EHBP1L1 (EH domain-binding protein 1-like protein 1), Homo sapiens [Q8N3D4] (entries 1 to 261 of 523)

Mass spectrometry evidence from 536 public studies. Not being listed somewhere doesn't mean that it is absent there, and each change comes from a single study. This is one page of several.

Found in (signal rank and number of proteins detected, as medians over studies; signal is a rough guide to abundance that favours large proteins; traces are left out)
- NCI-H929 cells — #450 of 8500 (1 study)
- BJ-5ta cells — #430 of 6400 (1 study)
- NALM-6 cells — #710 of 8100 (1 study)
- vertebra — #610 of 5700 (1 study)
- 1BR3-hTERT cells — #720 of 7400 (1 study)
- pelvis — #700 of 5400 (1 study)
- bronchial epithelial cells — #600 of 3600 (2 studies, 480 to 720)
- skull — #740 of 5100 (1 study)
- LM2 cells — #910 of 7400 (1 study)
- fibroblasts (Homo sapiens with Murine respirovirus) — #920 of 7300 (1 study)
- JJN-3 cells — #1000 of 8400 (1 study)
- bronchial epithelial cells (Homo sapiens with Severe acute respiratory syndrome coronavirus 2) — #800 of 5400 (1 study)
- bronchial epithelial cells (Homo sapiens with Severe acute respiratory syndrome-related coronavirus) — #800 of 5400 (1 study)
- pelvis bone marrow — #820 of 5500 (1 study)
- lung tumor — #930 of 6600 (3 studies, 580 to 2700)
- urothelial cells (Homo sapiens with BK polyomavirus) — #1000 of 7500 (1 study)
- vertebra bone marrow — #880 of 5400 (1 study)
- macrophages — #760 of 3900 (1 study)
- skull bone marrow — #810 of 4300 (1 study)
- foreskin fibroblasts — #1100 of 7200 (1 study)
- urothelial cells — #1100 of 7500 (1 study)
- KMS-34 cells — #900 of 4700 (1 study)
- renal proximal tubular epithelial cells — #1200 of 7500 (1 study)
- colon submucosa/wall — #760 of 3000 (1 study)
- bone marrow reticulocytes — #590 of 1700 (1 study)
- renal proximal tubular epithelial cells (Homo sapiens with BK polyomavirus) — #1200 of 7500 (1 study)
- A549 cells (Homo sapiens with Simian adenovirus Y25 with Severe acute respiratory syndrome coronavirus 2) — #1200 of 6400 (1 study)
- bone marrow plasma cells — #1200 of 5900 (1 study)
- pleura — #1200 of 5500 (1 study)
- SCC13 cells — #1100 of 4400 (1 study)
- peripheral blood mononuclear cells — #1300 of 6300 (3 studies, 1300 to 3100)
- mature monocyte-derived dendritic cells (Homo sapiens with human herpesvirus 1) — #1000 of 3800 (1 study)
- mesenchymal stem cells — #1400 of 6900 (2 studies, 1200 to 1500)
- intestinal organoid monolayers (Homo sapiens with microbial community) — #1300 of 6300 (1 study)
- blood platelets — #1000 of 3700 (2 studies, 780 to 1200)
- mesangial cells — #1400 of 6800 (1 study)
- MRC-5 cells — #1300 of 5900 (1 study)
- metastatic pancreatic ductal adenocarcinoma tumor — #1400 of 7000 (1 study)
- HCCLM3 cells — #1300 of 5800 (1 study)
- KBM-7 cells — #1500 of 7500 (1 study)
- Hs 578T cells — #1300 of 5600 (2 studies, 900 to 1800)
- spleen — #1000 of 3200 (1 study)
- dental pulp stem cells — #1200 of 4400 (1 study)
- HT-1080 cells — #1700 of 8500 (2 studies, 1600 to 1700)
- MEL202 R625G-DEG cells — #1600 of 7900 (1 study)
- MRC-5 cells (Homo sapiens with Simian adenovirus Y25 with Severe acute respiratory syndrome coronavirus 2) — #1500 of 5900 (1 study)
- red blood cells — #560 of 840 (1 study)
- SW1990 cells — #1600 of 7000 (1 study)
- synovial membrane — #1600 of 7000 (1 study)
- reticulocytes — #680 of 1200 (1 study)
- osteoblasts — #1700 of 7100 (1 study)
- low-grade serous ovarian cancer cells — #1200 of 3400 (1 study)
- RC-K8 cells — #1800 of 7800 (1 study)
- SNU-C5 cells (Homo sapiens with Escherichia coli) — #1900 of 9100 (1 study)
- giant cell tumor of bone cells — #1700 of 7000 (1 study)
- monocytes — #1100 of 3000 (3 studies, 480 to 1500)
- SNU-C5 cells — #1900 of 8000 (1 study)
- pancreatic neuroendocrine neoplasm — #1800 of 7000 (1 study)
- MD55A3 cells — #1800 of 7700 (1 study)
- AsPC-1 cells — #1600 of 5300 (2 studies, 1300 to 1800)
- left ventricle myocardium — #1100 of 2800 (1 study)
- H441 cells — #1900 of 7600 (3 studies, 1500 to 2900)
- cancer cell lines — #1800 of 6900 (2 studies, 1600 to 1900)
- THP-1 macrophages (Homo sapiens with Vaccinia virus) — #1800 of 7200 (1 study)
- intermediate monocytes — #1400 of 4100 (1 study)
- A549-ACE2 cells (Homo sapiens with Severe acute respiratory syndrome coronavirus 2) — #1600 of 5500 (2 studies, 1300 to 2000)
- SK-OV-3 cells — #1400 of 3900 (3 studies, 1100 to 1900)
- skeletal muscle fibers — #1100 of 2300 (4 studies, 860 to 1600)
- NCI-H1568 cells — #1900 of 7200 (1 study)
- BT-549 cells — #1900 of 7000 (3 studies, 1600 to 3000)
- iPSC-derived microglia — #1800 of 6700 (2 studies, 520 to 3200)
- LM3 cells — #1600 of 5300 (1 study)
- HPAC cells — #1800 of 6100 (1 study)
- blood — #1300 of 3400 (1 study)
- THP-1 macrophages — #1700 of 5500 (3 studies, 1200 to 2800)
- T24 cells — #2000 of 7700 (2 studies, 1000 to 3000)
- SU.86.86 cells — #2100 of 7900 (1 study)
- skeletal muscle — #1300 of 3000 (9 studies, middle half 1100 to 1300)
- N/TERT-1 keratinocytes — #2000 of 6900 (1 study)
- SKOV3-IP1 cells — #1900 of 6300 (1 study)
- esophageal epithelium — #1200 of 2500 (1 study)
- HFFF-TERT fibroblasts (Homo sapiens with Vaccinia virus) — #2000 of 6900 (2 studies, 1200 to 2800)
- myotubes — #1200 of 2500 (1 study)
- cultured breast cell line — #2000 of 6900 (1 study)
- tumor — #1900 of 6200 (1 study)
- monocyte-derived mature dendritic cells (Homo sapiens with Human alphaherpesvirus 1) — #1500 of 3900 (1 study)
- HFFF-TERT fibroblasts — #2000 of 6900 (2 studies, 1200 to 2900)
- sperm — #1800 of 5300 (2 studies, 280 to 3400)
- HFFF-TERT fibroblasts (Homo sapiens with human cytomegalovirus) — #1900 of 5800 (1 study)
- OPM-2 cells — #2300 of 8100 (1 study)
- A549 cells (Homo sapiens with Human adenovirus C serotype 5) — #1900 of 5600 (1 study)
- SK-N-SH cells (Homo sapiens with Severe acute respiratory syndrome coronavirus 2) — #1800 of 4600 (1 study)
- platelets — #1500 of 3500 (4 studies, 1100 to 2100)
- MUTZ-3 cells — #1700 of 4200 (1 study)
- thoracic aorta — #2200 of 6800 (1 study)
- lymphoma cell lines — #2500 of 9100 (1 study)
- bone marrow mesenchymal stromal cells — #1800 of 4800 (2 studies, 1300 to 2300)
- CD34+ hematopoietic stem/progenitor cells — #2200 of 7000 (1 study)
- MDA-MB-231 cells — #2000 of 5800 (20 studies, middle half 1400 to 2700)
- 143B cells — #1800 of 4500 (1 study)
- LX-2 cells — #2300 of 7300 (2 studies, 1700 to 2900)
- blood neutrophils — #1800 of 4400 (4 studies, 1100 to 3000)
- valve interstitial cells — #2300 of 7600 (1 study)
- SQ20B cells — #1500 of 3200 (1 study)
- U2OS cells — #2200 of 6500 (14 studies, middle half 1700 to 2600)
- left atrium — #2000 of 5300 (1 study)
- A549-hACE2 cells (Homo sapiens with Severe acute respiratory syndrome coronavirus 2) — #2200 of 6700 (1 study)
- U-87 MG cells — #2400 of 7900 (2 studies, 1800 to 3100)
- ABC-1 cells — #1600 of 3300 (1 study)
- lung — #2200 of 6700 (4 studies, 1400 to 2800)
- luminal progenitor cells — #2100 of 5800 (1 study)
- HFFF-TERT fibroblasts (Homo sapiens with Human betaherpesvirus 5) — #2300 of 7000 (2 studies, 1800 to 2800)
- monocyte-derived macrophages — #2000 of 5000 (8 studies, middle half 1700 to 2300)
- A549-hACE2 cells — #2300 of 6700 (1 study)
- KYSE-270 cells — #2600 of 8300 (1 study)
- 22Rv1 cells — #2200 of 6200 (2 studies, 2000 to 2500)
- SW1710 cells — #1400 of 2500 (1 study)
- VM-Cub-1 cells — #1400 of 2400 (1 study)
- VCaP cells — #2400 of 7100 (1 study)
- hTERT RPE-1 cells — #2500 of 7100 (3 studies, 1400 to 4200)
- A549 cells — #2500 of 7300 (16 studies, middle half 2100 to 3600)
- A549-ACE2 cells (Homo sapiens with Severe acute respiratory syndrome-related coronavirus) — #2000 of 4800 (1 study)
- mature monocyte-derived dendritic cells — #1800 of 3800 (1 study)
- monocyte-derived mature dendritic cells — #1800 of 3900 (1 study)
- MM.1S cells — #2300 of 5900 (7 studies, 850 to 4100)
- bone marrow stromal stem cells — #1800 of 3700 (1 study)
- bone marrow mesenchymal stem cells — #2200 of 5500 (2 studies, 2000 to 2400)
- Capan-2 cells — #2100 of 4900 (1 study)
- HaCaT cells — #2300 of 5800 (5 studies, 1100 to 2800)
- HaCaT cells (Homo sapiens with Human alphaherpesvirus 1) — #2300 of 5800 (1 study)
- head and neck squamous cell carcinoma tumor — #2900 of 9200 (1 study)
- circulating osteoprogenitor cells — #1600 of 2900 (1 study)
- synovial fibroblasts — #2400 of 6000 (1 study)
- colon — #2000 of 4400 (5 studies, 1500 to 2900)
- type 2 skeletal muscle fibers — #1300 of 1900 (1 study)
- A549 cells (Homo sapiens with Influenza A virus) — #2800 of 8600 (3 studies, 2100 to 2900)
- iPSC-derived macrophages — #2200 of 5300 (3 studies, 210 to 2400)
- SCaBER cells — #2300 of 5400 (1 study)
- A375R cells — #2300 of 5600 (1 study)
- HFFF2 cells — #2500 of 6700 (1 study)
- Ishikawa cells — #2600 of 6800 (1 study)
- A-498 cells — #2700 of 7400 (1 study)
- cultured cancer cells — #2800 of 8300 (1 study)
- LS180 cells — #3200 of 11000 (1 study)
- GAMG cells — #2600 of 7000 (2 studies, 1900 to 3300)
- kidney tubular epithelial cells — #3000 of 9200 (1 study)
- RKO cells — #2600 of 7000 (5 studies, 1300 to 3200)
- monocyte-derived dendritic cells — #1400 of 2100 (1 study)
- PC-3 cells — #2700 of 7500 (5 studies, 350 to 4400)
- melanoma — #2500 of 6100 (2 studies, 2000 to 3000)
- monocyte-derived mature dendritic cells (Homo sapiens with Human alphaherpesvirus 2) — #2000 of 3900 (1 study)
- soleus muscle — #2200 of 4700 (2 studies, 1800 to 2600)
- oral squamous cell carcinoma — #2200 of 4600 (1 study)
- esophagus — #2400 of 5800 (3 studies, 910 to 2500)
- SUM159PT cells — #2600 of 6400 (3 studies, 2300 to 3400)
- DU145 cells — #2500 of 6200 (2 studies, 2200 to 2800)
- Burkitt lymphoma tumor — #2200 of 4900 (1 study)
- bronchoalveolar lavage fluid — #2200 of 4600 (1 study)
- right atrium — #2300 of 5200 (2 studies, 2200 to 2500)
- HCT116 cells — #2600 of 6100 (22 studies, middle half 2200 to 3300)
- mature monocyte-derived dendritic cells (Homo sapiens with human herpesvirus 2) — #2000 of 3800 (1 study)
- EBC-1 cells — #2800 of 7100 (1 study)
- Ramos cells — #2700 of 6700 (2 studies, 1600 to 3800)
- MDA-MB-468 cells — #2600 of 6200 (4 studies, 2500 to 2800)
- intestine — #1700 of 2600 (1 study)
- skin — #2300 of 5000 (4 studies, 700 to 3200)
- Caco-2 cells (Homo sapiens with Severe acute respiratory syndrome coronavirus 2) — #2600 of 6300 (2 studies, 1700 to 3600)
- SNU-387 cells — #2700 of 6300 (2 studies, 1100 to 4200)
- skin fibroblasts — #2100 of 4100 (5 studies, 1000 to 2400)
- ERα-CALUX cells — #2300 of 4700 (1 study)
- TT cells — #3000 of 8100 (1 study)
- ARPE-19 cells — #3100 of 8300 (1 study)
- A549 cells (Homo sapiens with Severe acute respiratory syndrome coronavirus 2) — #2600 of 6000 (2 studies, 2200 to 3100)
- intrahepatic cholangiocarcinoma cell lines — #1700 of 2700 (1 study)
- RPTEC/TERT1 cells — #2200 of 4000 (1 study)
- U937 cells — #2900 of 7300 (1 study)
- A549 cells (Homo sapiens with Influenza B virus) — #2500 of 5300 (1 study)
- A549-ACE2 cells — #2700 of 6000 (2 studies, 1300 to 4000)
- IMR-90 cells — #3200 of 8800 (1 study)
- OE33 cells — #2500 of 5500 (1 study)
- PSN1 cells — #3300 of 8900 (1 study)
- H226 cells — #1900 of 3100 (1 study)
- nasal mucosa — #2200 of 4000 (1 study)
- Calu-3 cells (Homo sapiens with Severe acute respiratory syndrome coronavirus 2) — #3000 of 7400 (3 studies, 1700 to 3900)
- osteosarcoma cells — #2900 of 7100 (1 study)
- pancreatic cancer cell lines — #2100 of 3500 (1 study)
- breast tumor — #2700 of 5800 (2 studies, 2600 to 2700)
- HPAF-II cells — #2500 of 4900 (1 study)
- tonsil — #2500 of 5000 (1 study)
- placenta barrier model — #3000 of 7000 (1 study)
- RT-112 cells — #1800 of 2600 (1 study)
- A375 cells — #2800 of 6100 (11 studies, middle half 2200 to 3300)
- RS4;11 cells — #2700 of 5800 (1 study)
- PANC-1 cells — #3000 of 7200 (4 studies, 1300 to 3700)
- SET-2 cells — #2700 of 5900 (1 study)
- OCI-AML2 cells — #1900 of 2700 (1 study)
- H1299 cells — #3200 of 7500 (2 studies, 3000 to 3400)
- intestinal epithelial cell monolayers — #2700 of 5500 (1 study)
- liver metastasis — #3100 of 7000 (1 study)
- Caco-2 cells — #3100 of 7100 (2 studies, 2600 to 3600)
- COR-L24 cells — #3400 of 8500 (1 study)
- HUVEC-CS cells — #2800 of 5900 (1 study)
- articular chondrocytes — #3100 of 7200 (1 study)
- cancer-associated fibroblasts — #3000 of 6700 (2 studies, 2300 to 3800)
- pancreatic tumor — #3400 of 8200 (2 studies, 3300 to 3400)
- HFFF2 cells (Homo sapiens with Human betaherpesvirus 5) — #3100 of 6800 (1 study)
- RCC4 cells — #3000 of 6300 (1 study)
- EA.hy926 cells — #3300 of 7900 (2 studies)
- ovarian clear cell carcinoma cells — #2900 of 6100 (1 study)
- KG-1a cells — #2900 of 6000 (1 study)
- low-density neutrophils — #2100 of 3200 (1 study)
- microglia — #3200 of 7200 (1 study)
- A431 cells — #3400 of 8000 (2 studies, 3200 to 3600)
- cartilage chondrocytes — #2100 of 3100 (1 study)
- HT-29 cells — #3500 of 8300 (4 studies, 1100 to 4200)
- OVCAR-8 cells — #3000 of 6300 (2 studies, 2600 to 3500)
- colon mucosa — #2500 of 4200 (1 study)
- K029A cells — #3100 of 6600 (1 study)
- Kasumi-1 cells — #2500 of 4300 (2 studies, 2400 to 2700)
- colorectal tumor — #3800 of 10000 (1 study)
- dermal fibroblasts — #2900 of 5800 (7 studies, 67 to 3900)
- MIA PaCa-2 cells — #3000 of 6100 (5 studies, 2500 to 4300)
- MDA-MB-231-LM2 cells — #2900 of 5600 (1 study)
- pancreatic cancer cells — #3300 of 7000 (2 studies, 2200 to 4300)
- femoral artery — #2300 of 3600 (1 study)
- LS1034 cells — #3400 of 7900 (1 study)
- mammary epithelial and breast cancer cell lines — #2600 of 4300 (1 study)
- epidermis of skin equivalent — #2400 of 3700 (1 study)
- fibroblasts — #3400 of 7300 (3 studies, 900 to 4300)
- K562 cells — #3300 of 7000 (15 studies, middle half 2600 to 3500)
- midbrain organoids — #3100 of 6300 (1 study)
- Huh7 cells — #3300 of 7200 (3 studies, 3300 to 5300)
- BLM cells — #3500 of 7700 (1 study)
- neutrophils — #2500 of 4100 (2 studies, 1900 to 3200)
- HPNE cells — #2800 of 4900 (1 study)
- Caki-1 cells — #2300 of 3400 (1 study)
- TEX cells — #3300 of 6800 (1 study)
- acute myeloid leukemia cells — #2600 of 4300 (1 study)
- WM239A cells — #3400 of 7200 (1 study)
- colorectal cancer organoids — #3200 of 6200 (1 study)
- BT-20 cells — #3600 of 8100 (1 study)
- aortic smooth muscle cells — #2900 of 5300 (1 study)
- MFM223 and MDA-MB-231 cells — #3400 of 6900 (1 study)
- breast — #3100 of 5900 (1 study)
- fibroblasts (Homo sapiens with human cytomegalovirus) — #3300 of 6600 (1 study)
- interventricular septum — #3000 of 5400 (1 study)
- Calu-3 cells — #3500 of 7400 (2 studies, 3200 to 3800)
- AML blasts — #3100 of 5800 (2 studies, 3000 to 3200)
- UM-UC-3 cells — #2600 of 4100 (2 studies, 1800 to 3400)
- A2780 cells — #3600 of 7600 (2 studies, 2500 to 4600)
- T-REx-293 cells — #3900 of 8900 (1 study)
- urothelial tumoroids — #2500 of 3800 (1 study)
- colorectal adenoma — #3300 of 6300 (2 studies, 3100 to 3400)
- HK-2 cells (Homo sapiens with Severe acute respiratory syndrome coronavirus 2) — #2700 of 4300 (1 study)
- LP-1 cells — #3700 of 8100 (1 study)
- CuFi-5 cells — #2500 of 3700 (1 study)
- DKFZ-BT40 cells — #3100 of 5600 (1 study)
- MelJuSo cells — #2900 of 5000 (2 studies, 2000 to 3900)
- SEM cells — #3700 of 8100 (1 study)
- HL-60 cells — #3100 of 5600 (2 studies, 2900 to 3300)
- Ewing sarcoma cells — #3600 of 7300 (1 study)